Arabidopsis thaliana Clathrin heavy chain 1 (CHC1) [Q0WNJ6]

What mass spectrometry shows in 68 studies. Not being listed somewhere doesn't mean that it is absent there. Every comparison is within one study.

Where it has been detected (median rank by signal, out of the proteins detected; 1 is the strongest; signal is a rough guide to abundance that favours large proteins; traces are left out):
leaf epidermis: rank 25 of 3700 (1 study)
leaf epidermis (Arabidopsis thaliana with Fusarium graminearum): rank 91 of 3600 (1 study)
cultured cells: rank 320 of 3500 (3 studies, 75 to 1100)
mature pollen: rank 380 of 3700 (1 study)
shoot: rank 430 of 4400 (5 studies, 65 to 1100)
root: rank 540 of 5700 (6 studies, 160 to 2100)
cell suspension culture: rank 570 of 4800 (1 study)
dry seed: rank 450 of 2800 (1 study)
seedling (Arabidopsis thaliana with Actinacidiphila cocklensis): rank 440 of 2400 (1 study)
seedling: rank 590 of 4000 (17 studies, middle half 360 to 1100)
whole plant: rank 640 of 4600 (5 studies, 65 to 6700)
seedling (Arabidopsis thaliana with Actinacidiphila bryophytorum): rank 480 of 2400 (1 study)
leaf trichomes: rank 350 of 940 (1 study)
rosette: rank 780 of 3100 (4 studies, 83 to 1400)
leaf: rank 760 of 2600 (14 studies, middle half 340 to 820)
seed: rank 1200 of 4600 (2 studies, 660 to 1600)

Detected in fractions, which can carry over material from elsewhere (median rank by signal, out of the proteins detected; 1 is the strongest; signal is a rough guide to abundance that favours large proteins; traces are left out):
cultured cells, clathrin-coated vesicles: rank 2 of 3400 (1 study)
inflorescence, nuclei-enriched extract: rank 20 of 3200 (1 study)
leaf, membranes: rank 35 of 2600 (1 study)
leaf, Golgi apparatus: rank 30 of 730 (1 study)
leaf nuclei, nuclear extract: rank 100 of 1600 (1 study)
root, plasma membrane: rank 210 of 4800 (1 study)
chloroplasts: rank 240 of 3700 (1 study)
hypocotyl, membranes: rank 140 of 910 (1 study)
cell suspension culture, soluble fraction: rank 390 of 6000 (1 study)
hypocotyl, cytosol: rank 440 of 1700 (1 study)
leaf, thylakoid membranes: rank 510 of 2000 (1 study)
seed, monosomes: rank 900 of 6300 (1 study)
seed, polysomes: rank 1200 of 5300 (1 study)

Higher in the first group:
iron deficiency vs control — rosette leaves of hydroponically grown Arabidopsis thaliana Col-0 plants — 1.8-fold (n=4)
pNHP1 line vs wild type — leaves of 28-day-old Arabidopsis thaliana plants — 1.6-fold (n=3)
pNHP2 line vs wild type — leaves of 28-day-old Arabidopsis thaliana plants — 1.6-fold (n=3)
26 h vs 6 h after imbibition — seeds of Arabidopsis thaliana Col-0 — 1.9-fold (n=3)
24 h white light vs 0 h (etiolated) — whole seedlings of Arabidopsis thaliana Col-0 grown 3 days in the dark — 1.6-fold (n=3)
48 h white light vs 0 h (etiolated) — whole seedlings of Arabidopsis thaliana Col-0 grown 3 days in the dark — 2.2-fold (n=3)
72 h white light vs 0 h (etiolated) — whole seedlings of Arabidopsis thaliana Col-0 grown 3 days in the dark — 2.7-fold (n=3)
96 h white light vs 0 h (etiolated) — whole seedlings of Arabidopsis thaliana Col-0 grown 3 days in the dark — 2.7-fold (n=3)

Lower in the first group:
72 h vs 48 h after imbibition — seeds of Arabidopsis thaliana Col-0 — 6.3-fold (n=3)

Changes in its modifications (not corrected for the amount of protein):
K1260 and/or K1265 ubiquitination (K-ε-GG) (Q0WNJ6): dexamethasone (10 µM, 6 h, VND7 induction) vs mock, in VND7-VP16-GR line — 10-day-old Arabidopsis thaliana seedlings — quantified only in VND7 mock (n=4)
K997 ubiquitination (K-ε-GG) (Q0WNJ6): dexamethasone (10 µM, 6 h, VND7 induction) vs mock, in VND7-VP16-GR line — 10-day-old Arabidopsis thaliana seedlings — 1.9-fold lower (n=4)